# Escherichia coli fruA, PTS system fructose-specific EIIB'BC component

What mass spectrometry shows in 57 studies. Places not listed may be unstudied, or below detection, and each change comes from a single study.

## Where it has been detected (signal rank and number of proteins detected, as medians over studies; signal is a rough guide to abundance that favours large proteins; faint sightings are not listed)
- cultured cells (Escherichia coli with Escherichia virus T7) [no. 170 of 2700 (1 study)]
- biofilm [no. 520 of 2100 (2 studies, 260 to 790)]
- cultured cells (Escherichia coli with Eggerthella lenta) [no. 460 of 1300 (1 study)]
- cultured cells [no. 700 of 1900 (47 studies, middle half 500 to 850)]
- cultured cells (Escherichia coli with Piromyces finnis) [no. 810 of 1600 (1 study)]
- cultured cells (Escherichia coli with Escherichia phage hildybeyeler) [no. 1000 of 2400 (1 study)]

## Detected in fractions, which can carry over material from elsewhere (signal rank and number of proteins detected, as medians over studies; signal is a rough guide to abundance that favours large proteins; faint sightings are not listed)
- cultured cells, membrane vesicles, gradient fraction 4 [no. 30 of 2000 (1 study)]
- cultured cells, membrane vesicles, gradient fraction 5 [no. 37 of 2000 (1 study)]
- cultured cells, membrane vesicles, gradient fraction 6 [no. 46 of 2000 (1 study)]
- cultured cells, membrane vesicles, gradient fraction 3 [no. 44 of 1600 (1 study)]
- cultured cells, membrane vesicles, gradient fraction 7 [no. 74 of 2000 (1 study)]
- cultured cells, membrane vesicles, gradient fraction 2 [no. 52 of 760 (1 study)]
- cultured cells, membrane vesicles, gradient fraction 11 [no. 97 of 1900 (1 study)]
- cultured cells, membranes [no. 120 of 1600 (2 studies, 69 to 170)]
- cultured cells, membrane vesicles, gradient fraction 8 [no. 140 of 2000 (1 study)]
- cultured cells, protein aggregates [no. 240 of 2400 (1 study)]
- cultured cells, Tris/Triton X-100-soluble fraction [no. 170 of 820 (1 study)]
- cultured cells, insoluble fraction [no. 280 of 2000 (2 studies, 270 to 290)]
- cultured cells, 50S ribosomal particles [no. 220 of 860 (1 study)]
- cultured cells, OOPS interphase [no. 290 of 1100 (1 study)]

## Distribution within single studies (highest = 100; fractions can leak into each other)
- fractions of cultured cells: membrane vesicles, gradient fraction 4 100, membrane vesicles, gradient fraction 3 83, membrane vesicles, gradient fraction 5 75, membrane vesicles, gradient fraction 6 60, down to membrane vesicles 29
- fractions of cultured cells: Tris/Triton X-100-soluble fraction 100, Tris/SDS-soluble fraction 67

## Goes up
- 90 min outgrowth vs stationary phase (0 min), in Escherichia coli K-12 cells growing in LB: 2.1-fold (n=2)
- lon E240K suppressor vs rnpA49 parent, both at 30 C, in Escherichia coli K-12 MG1655 cultures: 1.6-fold (n=2)
- lon E240K suppressor vs rnpA49 parent, both at 40 C, in Escherichia coli K-12 MG1655 cultures: 1.7-fold (n=2)
- 5x rnpA49 amplification vs rnpA49 parent, both at 30 C, in Escherichia coli K-12 MG1655 cultures: 1.6-fold (n=2)
- 5x rnpA49 amplification vs rnpA49 parent, both at 40 C, in Escherichia coli K-12 MG1655 cultures: 1.6-fold (n=2)
- evolved K4Me1 vs K4e parental strain, during mevalonate production, in engineered formatotrophic Escherichia coli K4 strains carrying the mevalonate pathway plasmid: 2-fold (n=4)

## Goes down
- dnaKJ deletion vs wild type, in Escherichia coli MG1655 cells grown in LB: 1.6-fold (n=2)
- aerobic vs anaerobic growth, wild type, in uropathogenic Escherichia coli CFT073 cells grown in MOPS glucose minimal medium: 2.4-fold (n=3)
- aerobic vs anaerobic growth, wild type, in Escherichia coli K-12 MG1655 cells grown in MOPS glucose minimal medium: 2.9-fold (n=3)
- exponential phase vs lag phase, in Escherichia coli K-12 DH5α cells grown in M9LB medium: 1.3-fold (n=3)
- early stationary phase vs exponential phase, in Escherichia coli K-12 DH5α cells grown in M9LB medium: 1.8-fold (n=3)
- exponential phase vs lag phase, in OOPS interphase (protein-RNA adducts) from UV-cross-linked Escherichia coli K-12 DH5α cells grown in M9LB medium: 3.2-fold (n=3)
- hfq deletion vs wild type, in Escherichia coli K-12 MG1655 cells grown in Gutnick minimal medium and nitrogen-starved for 24 h: 1.8-fold (n=3)
- recA deletion vs wild type, both treated with ciprofloxacin, in Escherichia coli ATCC 25922 cultures in LB medium: 1.6-fold (n=6)
- recA deletion vs wild type, both treated with ciprofloxacin, in Escherichia coli clinical isolate FI10 cultures in LB medium: 2.3-fold (n=6)
- recA deletion vs wild type, both treated with ciprofloxacin, in Escherichia coli clinical isolate FI14 cultures in LB medium: 2.1-fold (n=6)
- Resc4 expression vs natural metC expression, in soluble fraction of E. coli delta metC cells grown in minimal medium to stationary phase: quantified only in metC soluble (n=3)

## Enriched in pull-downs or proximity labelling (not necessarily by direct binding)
- PpiD-SPA pull-down vs control pull-down, in anti-FLAG pull-downs of peptidisc-reconstituted membrane proteome from Escherichia coli K-12 cells: 3.4-fold (n=6)

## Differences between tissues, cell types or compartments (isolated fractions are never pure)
- Tris/Triton X-100-soluble fraction vs Tris-soluble fraction, in Escherichia coli K-12 MG1655 cells grown in LB to early stationary phase: quantified only in Triton-soluble (n=3)
- Tris/SDS-soluble fraction vs Tris-soluble fraction, in Escherichia coli K-12 MG1655 cells grown in LB to early stationary phase: quantified only in SDS-soluble (n=3)